# Mycobacterium tuberculosis Haloalkane dehalogenase 3 (dhaA)

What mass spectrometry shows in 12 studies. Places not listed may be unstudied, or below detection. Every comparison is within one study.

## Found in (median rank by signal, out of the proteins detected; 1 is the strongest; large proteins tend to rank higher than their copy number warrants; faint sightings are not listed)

cultured cells [rank 490 of 2000 (11 studies, middle half 390 to 600)]

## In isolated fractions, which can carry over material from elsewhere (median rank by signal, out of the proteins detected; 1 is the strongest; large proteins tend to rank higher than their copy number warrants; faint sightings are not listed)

cultured cells, culture medium [rank 170 of 730 (1 study)]

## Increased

Mycobacterium tuberculosis H37Ra cells grown in 7H9 medium with OADC; corramycin (0.125x MIC, 5 d) vs DMSO: 2.4x (n=4)